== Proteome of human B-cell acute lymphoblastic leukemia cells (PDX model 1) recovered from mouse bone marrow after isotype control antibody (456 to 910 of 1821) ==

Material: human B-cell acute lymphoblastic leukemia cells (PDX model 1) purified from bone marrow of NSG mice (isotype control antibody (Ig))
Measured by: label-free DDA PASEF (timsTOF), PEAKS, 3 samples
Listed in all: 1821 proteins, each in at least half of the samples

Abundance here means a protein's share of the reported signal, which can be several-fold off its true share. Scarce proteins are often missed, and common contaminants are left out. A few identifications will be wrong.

Ran GTPase-activating protein 1 (RANGAP1); 440 ppm
Glyoxalase domain-containing protein 4 (GLOD4); 440 ppm
Vacuolar protein sorting-associated protein 35 (VPS35); 430 ppm
H/ACA ribonucleoprotein complex subunit DKC1 (DKC1); 430 ppm
Large ribosomal subunit protein uL6 (RPL9); 430 ppm
DnaJ homolog subfamily C member 7 (DNAJC7); 430 ppm
Spermidine synthase (SRM); 430 ppm
Selenide, water dikinase 1 (SEPHS1); 430 ppm
Platelet-activating factor acetylhydrolase IB subunit alpha1 (PAFAH1B3); 420 ppm
Mitochondrial-processing peptidase subunit beta (PMPCB); 420 ppm
Endoplasmic reticulum chaperone BiP (HSPA5); 420 ppm
Muscleblind-like protein 1 (MBNL1); 420 ppm
U4/U6 small nuclear ribonucleoprotein Prp3 (PRPF3); 420 ppm
Small ribosomal subunit protein uS5 (RPS2); 420 ppm
Heterochromatin protein 1-binding protein 3 (HP1BP3); 420 ppm
Cytochrome c oxidase subunit 2 (MT-CO2); 410 ppm
Sorting nexin-5 (SNX5); 410 ppm
Sideroflexin-1 (SFXN1); 410 ppm
1,4-alpha-glucan-branching enzyme (GBE1); 410 ppm
Probable ATP-dependent RNA helicase DDX23 (DDX23); 410 ppm
SNW domain-containing protein 1 (SNW1); 410 ppm
Probable ATP-dependent RNA helicase DDX5 (DDX5); 410 ppm
Thioredoxin reductase 1, cytoplasmic (TXNRD1); 410 ppm
Bleomycin hydrolase (BLMH); 400 ppm
Eukaryotic translation initiation factor 2 subunit 2 (EIF2S2); 400 ppm
Eukaryotic translation initiation factor 2 subunit 3 (EIF2S3); 400 ppm
dCTP pyrophosphatase 1 (DCTPP1); 400 ppm
Proliferation-associated protein 2G4 (PA2G4); 400 ppm
Myosin-10 (MYH10); 400 ppm
Mitochondrial 2-oxoglutarate/malate carrier protein (SLC25A11); 400 ppm
Non-selective voltage-gated ion channel VDAC3 (VDAC3); 390 ppm
Calponin-2 (CNN2); 390 ppm
Sarcoplasmic/endoplasmic reticulum calcium ATPase 3 (ATP2A3); 390 ppm
Small ubiquitin-related modifier 2 (SUMO2); 390 ppm
Protein-L-isoaspartate(D-aspartate) O-methyltransferase (PCMT1); 390 ppm
Hypoxanthine-guanine phosphoribosyltransferase (HPRT1); 380 ppm
Sister chromatid cohesion protein PDS5 homolog A (PDS5A); 380 ppm
26S proteasome non-ATPase regulatory subunit 13 (PSMD13); 380 ppm
Ribosome-binding protein 1 (RRBP1); 380 ppm
ATP synthase F(1) complex subunit alpha, mitochondrial (ATP5F1A); 380 ppm
PC4 and SFRS1-interacting protein (PSIP1); 380 ppm
Dynein light chain roadblock-type 1 (DYNLRB1); 380 ppm
DnaJ homolog subfamily A member 2 (DNAJA2); 380 ppm
Fc receptor-like A (FCRLA); 380 ppm
Serine/threonine-protein phosphatase 6 catalytic subunit (PPP6C); 380 ppm
Pyruvate dehydrogenase E1 component subunit beta, mitochondrial (PDHB); 380 ppm
Prefoldin subunit 5 (PFDN5); 380 ppm
ATP synthase peripheral stalk subunit F6, mitochondrial (ATP5PF); 370 ppm
4-trimethylaminobutyraldehyde dehydrogenase (ALDH9A1); 370 ppm
Acylamino-acid-releasing enzyme (APEH); 370 ppm
S-methyl-5'-thioadenosine phosphorylase (MTAP); 370 ppm
Ferritin light chain (FTL); 370 ppm
Fructose-bisphosphate aldolase C (ALDOC); 370 ppm
Succinate dehydrogenase [ubiquinone] iron-sulfur subunit, mitochondrial (SDHB); 360 ppm
Structural maintenance of chromosomes protein 2 (SMC2); 360 ppm
eIF5-mimic protein 1 (BZW2); 360 ppm
Serine/threonine-protein kinase VRK1 (VRK1); 360 ppm
Small ribosomal subunit protein eS1 (RPS3A); 360 ppm
Rho guanine nucleotide exchange factor 2 (ARHGEF2); 360 ppm
Pre-mRNA-splicing factor SPF27 (BCAS2); 350 ppm
Myb-binding protein 1A (MYBBP1A); 350 ppm
Obg-like ATPase 1 (OLA1); 350 ppm
HLA class II histocompatibility antigen, DP beta 1 chain (HLA-DPB1); 350 ppm
Eukaryotic translation initiation factor 3 subunit M (EIF3M); 350 ppm
Eukaryotic translation elongation factor 1 epsilon-1 (EEF1E1); 350 ppm
Glutamine amidotransferase-like class 1 domain-containing protein 3, mitochondrial (GATD3); 350 ppm
Probable ATP-dependent RNA helicase DDX6 (DDX6); 350 ppm
Platelet-activating factor acetylhydrolase IB subunit alpha2 (PAFAH1B2); 340 ppm
Switch-associated protein 70 (SWAP70); 340 ppm
Leucine-rich repeat-containing protein 47 (LRRC47); 340 ppm
Putative uncharacterized protein ANP32CP (ANP32CP); 340 ppm
Serine/threonine-protein phosphatase 2A catalytic subunit beta isoform (PPP2CB); 340 ppm
DNA ligase 1 (LIG1); 340 ppm
DBIRD complex subunit ZNF326 (ZNF326); 340 ppm
Catalase (CAT); 340 ppm
Cytoplasmic dynein 1 heavy chain 1 (DYNC1H1); 340 ppm
Cysteine protease ATG4B (ATG4B); 340 ppm
Coatomer subunit gamma-1 (COPG1); 340 ppm
Glutamate dehydrogenase 1, mitochondrial (GLUD1); 330 ppm
U2 small nuclear ribonucleoprotein A' (SNRPA1); 330 ppm
Adenylosuccinate lyase (ADSL); 330 ppm
Isoleucine--tRNA ligase, mitochondrial (IARS2); 330 ppm
Gem-associated protein 5 (GEMIN5); 330 ppm
Glutaryl-CoA dehydrogenase, mitochondrial (GCDH); 330 ppm
Partner of Y14 and mago (PYM1); 330 ppm
Protein disulfide-isomerase (P4HB); 330 ppm
ATP synthase peripheral stalk subunit b, mitochondrial (ATP5PB); 330 ppm
Glutathione peroxidase 1 (GPX1); 320 ppm
Zinc finger CCCH-type antiviral protein 1 (ZC3HAV1); 320 ppm
Putative small nuclear ribonucleoprotein G-like protein 15 (SNRPGP15); 320 ppm
BUB3-interacting and GLEBS motif-containing protein ZNF207 (ZNF207); 320 ppm
Cullin-3 (CUL3); 320 ppm
Eukaryotic translation initiation factor 4 gamma 1 (EIF4G1); 320 ppm
Polyadenylate-binding protein 1 (PABPC1); 320 ppm
COP9 signalosome complex subunit 2 (COPS2); 310 ppm
Monofunctional C1-tetrahydrofolate synthase, mitochondrial (MTHFD1L); 310 ppm
Adenylyl cyclase-associated protein 1 (CAP1); 310 ppm
Protein phosphatase 1G (PPM1G); 310 ppm
EF-hand domain-containing protein D2 (EFHD2); 310 ppm
Structural maintenance of chromosomes flexible hinge domain-containing protein 1 (SMCHD1); 310 ppm
Omega-amidase NIT2 (NIT2); 310 ppm
Solute carrier family 2, facilitated glucose transporter member 1 (SLC2A1); 310 ppm
ATP synthase F(0) complex subunit f, mitochondrial (ATP5MF); 310 ppm
Pyruvate dehydrogenase E1 component subunit alpha, somatic form, mitochondrial (PDHA1); 310 ppm
COP9 signalosome complex subunit 1 (GPS1); 300 ppm
Large proline-rich protein BAG6 (BAG6); 300 ppm
U6 snRNA-associated Sm-like protein LSm4 (LSM4); 300 ppm
CYFIP-related Rac1 interactor B (CYRIB); 300 ppm
Non-selective voltage-gated ion channel VDAC2 (VDAC2); 300 ppm
Syntaxin-7 (STX7); 300 ppm
Sorting nexin-1 (SNX1); 300 ppm
Importin subunit alpha-1 (KPNA2); 300 ppm
Condensin complex subunit 1 (NCAPD2); 300 ppm
L-xylulose reductase (DCXR); 300 ppm
Stalled ribosome sensor GCN1 (GCN1); 290 ppm
CD2 antigen cytoplasmic tail-binding protein 2 (CD2BP2); 290 ppm
Eukaryotic translation initiation factor 4 gamma 2 (EIF4G2); 290 ppm
Peroxiredoxin-4 (PRDX4); 290 ppm
Ataxin-2-like protein (ATXN2L); 290 ppm
Protein LSM12 (LSM12); 290 ppm
Dolichyl-diphosphooligosaccharide--protein glycosyltransferase subunit 2 (RPN2); 290 ppm
Aspartate--tRNA ligase, mitochondrial (DARS2); 290 ppm
Methylcrotonoyl-CoA carboxylase beta chain, mitochondrial (MCCC2); 290 ppm
Serine/arginine-rich splicing factor 11 (SRSF11); 290 ppm
Proteasome subunit beta type-6 (PSMB6); 290 ppm
Ferritin heavy chain (FTH1); 290 ppm
Small ribosomal subunit protein uS7 (RPS5); 290 ppm
Small ribosomal subunit protein eS27 (RPS27); 290 ppm
Activity-dependent neuroprotector homeobox protein (ADNP); 290 ppm
Proteasome subunit beta type-2 (PSMB2); 290 ppm
Ras-related protein Rap-1b (RAP1B); 290 ppm
Putative coiled-coil-helix-coiled-coil-helix domain-containing protein CHCHD2P9, mitochondrial (CHCHD2P9); 290 ppm
Splicing factor 3B subunit 6 (SF3B6); 290 ppm
Dihydropyrimidinase-related protein 3 (DPYSL3); 290 ppm
Large ribosomal subunit protein eL39 (RPL39); 290 ppm
Ribonucleoside-diphosphate reductase large subunit (RRM1); 280 ppm
Moesin (MSN); 280 ppm
Proteasome subunit beta type-8 (PSMB8); 280 ppm
Thymocyte nuclear protein 1 (THYN1); 280 ppm
RNA-binding motif protein, X-linked-like-2 (RBMXL2); 280 ppm
Far upstream element-binding protein 3 (FUBP3); 280 ppm
Double-strand-break repair protein rad21 homolog (RAD21); 280 ppm
Pre-mRNA-splicing factor 38A (PRPF38A); 270 ppm
Large ribosomal subunit protein eL20 (RPL18A); 270 ppm
Condensin complex subunit 2 (NCAPH); 270 ppm
Large ribosomal subunit protein mL45 (MRPL45); 270 ppm
Mitochondrial import inner membrane translocase subunit Tim8 A (TIMM8A); 270 ppm
Cyclin-dependent kinases regulatory subunit 1 (CKS1B); 270 ppm
Splicing factor 45 (RBM17); 270 ppm
Actin-related protein 2/3 complex subunit 1B (ARPC1B); 270 ppm
YTH domain-containing family protein 2 (YTHDF2); 270 ppm
Ubiquitin-conjugating enzyme E2 variant 2 (UBE2V2); 270 ppm
SWI/SNF-related matrix-associated actin-dependent regulator of chromatin subfamily E member 1 (SMARCE1); 270 ppm
Beta-2-microglobulin (B2M); 270 ppm
Methionine aminopeptidase 2 (METAP2); 270 ppm
G-rich sequence factor 1 (GRSF1); 260 ppm
Eukaryotic translation initiation factor 2A (EIF2A); 260 ppm
S-formylglutathione hydrolase (ESD); 260 ppm
Dihydroorotate dehydrogenase (quinone), mitochondrial (DHODH); 260 ppm
Pro-interleukin-16 (IL16); 260 ppm
Vacuolar protein sorting-associated protein VTA1 homolog (VTA1); 260 ppm
ATP-dependent RNA helicase DHX30 (DHX30); 260 ppm
RNA-binding protein RO60 (RO60); 260 ppm
Glutathione reductase, mitochondrial (GSR); 260 ppm
Transferrin receptor protein 1 (TFRC); 260 ppm
Cytochrome c oxidase subunit 6A1, mitochondrial (COX6A1); 260 ppm
ATP synthase F(0) complex subunit e, mitochondrial (ATP5ME); 260 ppm
Thyroid hormone receptor-associated protein 3 (THRAP3); 250 ppm
Ubiquitin carboxyl-terminal hydrolase 10 (USP10); 250 ppm
GrpE protein homolog 1, mitochondrial (GRPEL1); 250 ppm
ATPase GET3 (GET3); 250 ppm
Calumenin (CALU); 250 ppm
CDGSH iron-sulfur domain-containing protein 1 (CISD1); 250 ppm
Polyglutamine-binding protein 1 (PQBP1); 250 ppm
Proteasome subunit beta type-9 (PSMB9); 250 ppm
Peptidyl-prolyl cis-trans isomerase FKBP3 (FKBP3); 240 ppm
ATPase inhibitor, mitochondrial (ATP5IF1); 240 ppm
Small acidic protein (SMAP); 240 ppm
Thioredoxin-related transmembrane protein 1 (TMX1); 240 ppm
Serine/threonine-protein phosphatase PGAM5, mitochondrial (PGAM5); 240 ppm
Sodium/potassium-transporting ATPase subunit beta-3 (ATP1B3); 240 ppm
ATP-dependent RNA helicase DDX42 (DDX42); 240 ppm
PEST proteolytic signal-containing nuclear protein (PCNP); 240 ppm
Aspartate aminotransferase, cytoplasmic (GOT1); 240 ppm
MICOS complex subunit MIC19 (CHCHD3); 240 ppm
tRNA methyltransferase 10 homolog C (TRMT10C); 240 ppm
Jupiter microtubule associated homolog 2 (JPT2); 240 ppm
Puromycin-sensitive aminopeptidase (NPEPPS); 230 ppm
U6 snRNA-associated Sm-like protein LSm7 (LSM7); 230 ppm
RRP12-like protein (RRP12); 230 ppm
Kinectin (KTN1); 230 ppm
Putative heat shock protein HSP 90-beta 4 (HSP90AB4P); 230 ppm
3-mercaptopyruvate sulfurtransferase (MPST); 230 ppm
Density-regulated protein (DENR); 230 ppm
Very long-chain specific acyl-CoA dehydrogenase, mitochondrial (ACADVL); 230 ppm
Luc7-like protein 3 (LUC7L3); 230 ppm
Pre-rRNA-processing protein TSR1 homolog (TSR1); 230 ppm
Apoptosis regulator BAX (BAX); 230 ppm
Ribose-phosphate pyrophosphokinase 1 (PRPS1); 230 ppm
Selenoprotein H (SELENOH); 230 ppm
Cytochrome b-c1 complex subunit 7 (UQCRB); 230 ppm
Isocitrate dehydrogenase [NAD] subunit beta, mitochondrial (IDH3B); 230 ppm
Proteasome subunit alpha type-7 (PSMA7); 230 ppm
Enoyl-CoA delta isomerase 1, mitochondrial (ECI1); 230 ppm
Replication factor C subunit 3 (RFC3); 230 ppm
Ribose-phosphate pyrophosphokinase 2 (PRPS2); 230 ppm
Transcription factor BTF3 homolog 4 (BTF3L4); 230 ppm
Glutathione S-transferase omega-1 (GSTO1); 220 ppm
Coatomer subunit zeta-1 (COPZ1); 220 ppm
Aldo-keto reductase family 1 member A1 (AKR1A1); 220 ppm
Regulator of chromosome condensation (RCC1); 220 ppm
Septin-2 (SEPTIN2); 220 ppm
NHP2-like protein 1 (SNU13); 220 ppm
Arf-GAP with coiled-coil, ANK repeat and PH domain-containing protein 1 (ACAP1); 220 ppm
Ribonucleoside-diphosphate reductase subunit M2 (RRM2); 220 ppm
Secretory carrier-associated membrane protein 3 (SCAMP3); 220 ppm
NADH dehydrogenase [ubiquinone] 1 beta subcomplex subunit 5, mitochondrial (NDUFB5); 220 ppm
Glutathione synthetase (GSS); 220 ppm
Guanine nucleotide-binding protein G(s) subunit alpha isoforms short (GNAS); 220 ppm
DNA polymerase delta catalytic subunit (POLD1); 210 ppm
S-adenosylmethionine synthase isoform type-1 (MAT1A); 210 ppm
Large ribosomal subunit protein uL3m (MRPL3); 210 ppm
Pre-mRNA-processing factor 17 (CDC40); 210 ppm
Protein transport protein Sec31A (SEC31A); 210 ppm
Thioredoxin domain-containing protein 12 (TXNDC12); 210 ppm
2,4-dienoyl-CoA reductase [(3E)-enoyl-CoA-producing], mitochondrial (DECR1); 210 ppm
Spermatid perinuclear RNA-binding protein (STRBP); 210 ppm
Proteasome subunit beta type-4 (PSMB4); 210 ppm
Thioredoxin-like protein 1 (TXNL1); 210 ppm
Importin-4 (IPO4); 210 ppm
Tumor protein D54 (TPD52L2); 200 ppm
Proteasome subunit alpha type-1 (PSMA1); 200 ppm
Dihydrolipoyllysine-residue succinyltransferase component of 2-oxoglutarate dehydrogenase complex, mitochondrial (DLST); 200 ppm
Anamorsin (CIAPIN1); 200 ppm
E3 ubiquitin/ISG15 ligase TRIM25 (TRIM25); 200 ppm
26S proteasome non-ATPase regulatory subunit 12 (PSMD12); 200 ppm
Synaptosomal-associated protein 23 (SNAP23); 200 ppm
Ras-related protein Rab-21 (RAB21); 200 ppm
Annexin A5 (ANXA5); 200 ppm
Ras-related protein Rab-1A (RAB1A); 200 ppm
Mitochondrial inner membrane m-AAA protease component AFG3L2 (AFG3L2); 200 ppm
CD81 antigen (CD81); 200 ppm
Apoptosis-inducing factor 1, mitochondrial (AIFM1); 200 ppm
Exosome complex component RRP45 (EXOSC9); 200 ppm
Nuclear cap-binding protein subunit 1 (NCBP1); 200 ppm
3'(2'),5'-bisphosphate nucleotidase 1 (BPNT1); 200 ppm
Cleavage stimulation factor subunit 1 (CSTF1); 200 ppm
Suppressor of tumorigenicity 14 protein (ST14); 200 ppm
Dynamin-1-like protein (DNM1L); 190 ppm
Catechol O-methyltransferase (COMT); 190 ppm
Kinesin heavy chain isoform 5C (KIF5C); 190 ppm
Mitotic spindle assembly checkpoint protein MAD2A (MAD2L1); 190 ppm
Peptidyl-prolyl cis-trans isomerase H (PPIH); 190 ppm
Protein FAM98B (FAM98B); 190 ppm
ADP-ribosylation factor GTPase-activating protein 2 (ARFGAP2); 190 ppm
Inositol-3-phosphate synthase 1 (ISYNA1); 190 ppm
Coronin-7 (CORO7); 190 ppm
Rho guanine nucleotide exchange factor 1 (ARHGEF1); 190 ppm
Cytochrome c oxidase subunit 7A2, mitochondrial (COX7A2); 190 ppm
TraB domain-containing protein (TRABD); 190 ppm
NAD(P) transhydrogenase, mitochondrial (NNT); 190 ppm
Spliceosome associated factor 3, U4/U6 recycling protein (SART3); 190 ppm
Proteasome subunit alpha type-2 (PSMA2); 190 ppm
Protein transport protein Sec61 subunit beta (SEC61B); 190 ppm
Cathepsin S (CTSS); 190 ppm
NAD(P)H-hydrate epimerase (NAXE); 190 ppm
Calpain-1 catalytic subunit (CAPN1); 180 ppm
SWI/SNF-related matrix-associated actin-dependent regulator of chromatin subfamily A member 2 (SMARCA2); 180 ppm
26S proteasome non-ATPase regulatory subunit 6 (PSMD6); 180 ppm
Nuclear pore complex protein Nup93 (NUP93); 180 ppm
DnaJ homolog subfamily C member 9 (DNAJC9); 180 ppm
S-phase kinase-associated protein 1 (SKP1); 180 ppm
3-beta-hydroxysteroid-Delta(8),Delta(7)-isomerase (EBP); 180 ppm
Palmitoyl-protein thioesterase ABHD10, mitochondrial (ABHD10); 180 ppm
Mitochondrial proton/calcium exchanger protein (LETM1); 180 ppm
Small ribosomal subunit protein mS22 (MRPS22); 180 ppm
Alpha-actinin-4 (ACTN4); 180 ppm
Protein PBDC1 (PBDC1); 180 ppm
DNA-directed RNA polymerase II subunit RPB2 (POLR2B); 180 ppm
Protein kinase C and casein kinase substrate in neurons protein 2 (PACSIN2); 180 ppm
17S U2 SnRNP complex component HTATSF1 (HTATSF1); 180 ppm
Leucine-rich repeat-containing protein 59 (LRRC59); 180 ppm
Mitochondrial-processing peptidase subunit alpha (PMPCA); 180 ppm
Crk-like protein (CRKL); 180 ppm
Electron transfer flavoprotein subunit beta (ETFB); 180 ppm
Zinc finger Ran-binding domain-containing protein 2 (ZRANB2); 180 ppm
2',5'-phosphodiesterase 12 (PDE12); 170 ppm
BRI3-binding protein (BRI3BP); 170 ppm
NADH dehydrogenase [ubiquinone] 1 alpha subcomplex subunit 8 (NDUFA8); 170 ppm
Serine/threonine-protein kinase 3 (STK3); 170 ppm
Actin, cytoplasmic 2 (ACTG1); 170 ppm
Glycogen phosphorylase, brain form (PYGB); 170 ppm
Eukaryotic translation initiation factor 4 gamma 3 (EIF4G3); 170 ppm
COP9 signalosome complex subunit 3 (COPS3); 170 ppm
Protein phosphatase 1 regulatory subunit 12A (PPP1R12A); 170 ppm
Endoplasmic reticulum aminopeptidase 1 (ERAP1); 170 ppm
Retrotransposon-derived protein PEG10 (PEG10); 170 ppm
Phosphoinositide 3-kinase adapter protein 1 (PIK3AP1); 170 ppm
Protein polybromo-1 (PBRM1); 170 ppm
Xaa-Arg dipeptidase (PM20D2); 170 ppm
Lymphokine-activated killer T-cell-originated protein kinase (PBK); 170 ppm
Cathepsin Z (CTSZ); 170 ppm
Transducin beta-like protein 2 (TBL2); 170 ppm
NADH dehydrogenase [ubiquinone] iron-sulfur protein 2, mitochondrial (NDUFS2); 170 ppm
Tetratricopeptide repeat protein 1 (TTC1); 170 ppm
Cysteine and histidine-rich domain-containing protein 1 (CHORDC1); 170 ppm
Filamin-A (FLNA); 160 ppm
mRNA cap guanine-N(7) methyltransferase (RNMT); 160 ppm
Condensin complex subunit 3 (NCAPG); 160 ppm
Very-long-chain enoyl-CoA reductase (TECR); 160 ppm
Histone-arginine methyltransferase CARM1 (CARM1); 160 ppm
NADH dehydrogenase [ubiquinone] 1 beta subcomplex subunit 10 (NDUFB10); 160 ppm
Vesicle-associated membrane protein 8 (VAMP8); 160 ppm
Protein Niban 3 (NIBAN3); 160 ppm
Haloacid dehalogenase-like hydrolase domain-containing 5 (HDHD5); 160 ppm
Replication protein A 32 kDa subunit (RPA2); 160 ppm
Protein ERGIC-53 (LMAN1); 160 ppm
Deoxynucleoside triphosphate triphosphohydrolase SAMHD1 (SAMHD1); 160 ppm
Proteasome subunit beta type-5 (PSMB5); 160 ppm
Hepatoma-derived growth factor (HDGF); 160 ppm
Sec1 family domain-containing protein 1 (SCFD1); 160 ppm
Small ribosomal subunit protein mS31 (MRPS31); 160 ppm
Exosome complex component RRP40 (EXOSC3); 160 ppm
Myeloid-associated differentiation marker (MYADM); 160 ppm
ATP synthase F(0) complex subunit g, mitochondrial (ATP5MG); 160 ppm
C-terminal-binding protein 1 (CTBP1); 160 ppm
Branched-chain-amino-acid aminotransferase, cytosolic (BCAT1); 160 ppm
Thymidylate synthase (TYMS); 160 ppm
Ribonuclease inhibitor (RNH1); 160 ppm
Alpha-soluble NSF attachment protein (NAPA); 160 ppm
Keratin, type I cytoskeletal 20 (KRT20); 160 ppm
Alpha-taxilin (TXLNA); 150 ppm
Transcription elongation factor SPT5 (SUPT5H); 150 ppm
Vesicle-associated membrane protein-associated protein A (VAPA); 150 ppm
Proteasome assembly chaperone 1 (PSMG1); 150 ppm
Dynactin subunit 2 (DCTN2); 150 ppm
Cytochrome c1, heme protein, mitochondrial (CYC1); 150 ppm
Enoyl-CoA hydratase, mitochondrial (ECHS1); 150 ppm
Plastin-2 (LCP1); 150 ppm
Alcohol dehydrogenase class-3 (ADH5); 150 ppm
Protein BUD31 homolog (BUD31); 150 ppm
Exosome complex component RRP41 (EXOSC4); 150 ppm
Mitochondrial import receptor subunit TOM70 (TOMM70); 150 ppm
Branched-chain-amino-acid aminotransferase, mitochondrial (BCAT2); 150 ppm
Protein NipSnap homolog 1 (NIPSNAP1); 150 ppm
Ubiquitin-like modifier-activating enzyme 6 (UBA6); 150 ppm
Glycylpeptide N-tetradecanoyltransferase 1 (NMT1); 150 ppm
Phosphatidylinositol transfer protein beta isoform (PITPNB); 150 ppm
Phostensin (PPP1R18); 150 ppm
Queuine tRNA-ribosyltransferase catalytic subunit 1 (QTRT1); 150 ppm
26S proteasome non-ATPase regulatory subunit 9 (PSMD9); 150 ppm
Coatomer subunit gamma-2 (COPG2); 150 ppm
Splicing factor 3B subunit 5 (SF3B5); 140 ppm
Endophilin-B1 (SH3GLB1); 140 ppm
Protein PRRC2C (PRRC2C); 140 ppm
Opioid growth factor receptor (OGFR); 140 ppm
Zinc phosphodiesterase ELAC protein 2 (ELAC2); 140 ppm
Serrate RNA effector molecule homolog (SRRT); 140 ppm
Prefoldin subunit 4 (PFDN4); 140 ppm
Coatomer subunit beta (COPB1); 140 ppm
Peptidyl-prolyl cis-trans isomerase F, mitochondrial (PPIF); 140 ppm
UDP-N-acetylglucosamine--peptide N-acetylglucosaminyltransferase 110 kDa subunit (OGT); 140 ppm
Acireductone dioxygenase (ADI1); 140 ppm
Adipocyte plasma membrane-associated protein (APMAP); 140 ppm
Peroxiredoxin-5, mitochondrial (PRDX5); 140 ppm
NudC domain-containing protein 2 (NUDCD2); 140 ppm
Hexokinase-2 (HK2); 140 ppm
Kynurenine--oxoglutarate transaminase 3 (KYAT3); 140 ppm
Sorcin (SRI); 140 ppm
AP-2 complex subunit mu (AP2M1); 140 ppm
N-acetylneuraminate-9-phosphate synthase (NANS); 140 ppm
Protein FRG1 (FRG1); 140 ppm
ATP-dependent RNA helicase DDX3X (DDX3X); 140 ppm
E3 ubiquitin-protein ligase UBR5 (UBR5); 140 ppm
Glycogen debranching enzyme (AGL); 140 ppm
Nuclear RNA export factor 1 (NXF1); 140 ppm
DDRGK domain-containing protein 1 (DDRGK1); 130 ppm
D-dopachrome decarboxylase-like protein (DDTL); 130 ppm
Large ribosomal subunit protein mL39 (MRPL39); 130 ppm
DNA repair protein XRCC1 (XRCC1); 130 ppm
NIF3-like protein 1 (NIF3L1); 130 ppm
ATP-dependent DNA helicase Q1 (RECQL); 130 ppm
Huntingtin-interacting protein 1-related protein (HIP1R); 130 ppm
General transcription factor IIF subunit 1 (GTF2F1); 130 ppm
Transmembrane emp24 domain-containing protein 9 (TMED9); 130 ppm
Large ribosomal subunit protein uL24 (RPL26); 130 ppm
Pyridoxal phosphate homeostasis protein (PLPBP); 130 ppm
S-adenosylhomocysteine hydrolase-like protein 1 (AHCYL1); 130 ppm
TIP41-like protein (TIPRL); 130 ppm
Dynein axonemal assembly factor 5 (DNAAF5); 130 ppm
Protein canopy homolog 2 (CNPY2); 130 ppm
Dynamin-2 (DNM2); 130 ppm
Palmitoyl-protein thioesterase 1 (PPT1); 130 ppm
Signal recognition particle subunit SRP72 (SRP72); 130 ppm
Endophilin-B2 (SH3GLB2); 130 ppm
B-lymphocyte antigen CD19 (CD19); 130 ppm
Heterogeneous nuclear ribonucleoproteins C1/C2 (HNRNPC); 130 ppm
NADH dehydrogenase [ubiquinone] 1 alpha subcomplex subunit 9, mitochondrial (NDUFA9); 130 ppm
THO complex subunit 4 (ALYREF); 130 ppm
Succinate-semialdehyde dehydrogenase, mitochondrial (ALDH5A1); 130 ppm
m7GpppX diphosphatase (DCPS); 130 ppm
Ubiquitin carboxyl-terminal hydrolase 39 (USP39); 130 ppm
Voltage-gated monoatomic cation channel TMEM109 (TMEM109); 130 ppm
Ubiquitin carboxyl-terminal hydrolase 9X (USP9X); 120 ppm
Peroxisomal multifunctional enzyme type 2 (HSD17B4); 120 ppm
Endoplasmic reticulum resident protein 44 (ERP44); 120 ppm
Cleavage and polyadenylation specificity factor subunit 1 (CPSF1); 120 ppm
Transmembrane protein 43 (TMEM43); 120 ppm
Annexin A6 (ANXA6); 120 ppm
Ribosome maturation protein SBDS (SBDS); 120 ppm
Cleavage and polyadenylation specificity factor subunit 3 (CPSF3); 120 ppm
Pyrroline-5-carboxylate reductase 3 (PYCR3); 120 ppm
Mitochondrial import receptor subunit TOM22 homolog (TOMM22); 120 ppm
RANBP2-like and GRIP domain-containing protein 2 (RGPD2); 120 ppm
Protein LYRIC (MTDH); 120 ppm
Cullin-associated NEDD8-dissociated protein 2 (CAND2); 120 ppm
TELO2-interacting protein 1 homolog (TTI1); 120 ppm
Zinc finger CCCH-type antiviral protein 1-like (ZC3HAV1L); 120 ppm
Complex III assembly factor LYRM7 (LYRM7); 120 ppm
Activated RNA polymerase II transcriptional coactivator p15 (SUB1); 120 ppm
Transcriptional repressor p66-beta (GATAD2B); 120 ppm
PALM2-AKAP2 fusion protein (PALM2AKAP2); 120 ppm
cAMP-dependent protein kinase type II-alpha regulatory subunit (PRKAR2A); 120 ppm
Centromere protein V (CENPV); 120 ppm
Methylosome subunit pICln (CLNS1A); 120 ppm
Cyclin-dependent kinase 11A (CDK11A); 120 ppm
ATP-dependent RNA helicase DDX18 (DDX18); 120 ppm
Mitochondrial import receptor subunit TOM40 homolog (TOMM40); 120 ppm
cAMP-dependent protein kinase type I-alpha regulatory subunit (PRKAR1A); 120 ppm
Large ribosomal subunit protein mL64 (GADD45GIP1); 120 ppm
Eukaryotic translation initiation factor 5 (EIF5); 120 ppm
Glutaredoxin-1 (GLRX); 120 ppm
Sister chromatid cohesion protein PDS5 homolog B (PDS5B); 120 ppm
Zinc finger CCCH domain-containing protein 4 (ZC3H4); 120 ppm
Protein diaphanous homolog 1 (DIAPH1); 120 ppm
Neutral amino acid transporter B(0) (SLC1A5); 120 ppm
Nuclear pore complex protein Nup50 (NUP50); 110 ppm
Annexin A1 (ANXA1); 110 ppm
Mitochondrial import inner membrane translocase subunit TIM50 (TIMM50); 110 ppm
Putative annexin A2-like protein (ANXA2P2); 110 ppm
Small ribosomal subunit protein mS27 (MRPS27); 110 ppm
Protein BRICK1 (BRK1); 110 ppm
Dipeptidyl peptidase 3 (DPP3); 110 ppm
DnaJ homolog subfamily C member 2 (DNAJC2); 110 ppm
Rho guanine nucleotide exchange factor 7 (ARHGEF7); 110 ppm
Protein kinase C beta type (PRKCB); 110 ppm
Zinc finger CCCH domain-containing protein 11A (ZC3H11A); 110 ppm
Small ribosomal subunit protein bS1m (MRPS28); 110 ppm
H/ACA ribonucleoprotein complex subunit 2 (NHP2); 110 ppm
Cleavage stimulation factor subunit 3 (CSTF3); 110 ppm
Signal recognition particle subunit SRP54 (SRP54); 110 ppm
tRNA (adenine(58)-N(1))-methyltransferase catalytic subunit TRMT61A (TRMT61A); 110 ppm
Telomeric repeat-binding factor 2 (TERF2); 110 ppm
Heme oxygenase 2 (HMOX2); 110 ppm
BOS complex subunit NCLN (NCLN); 110 ppm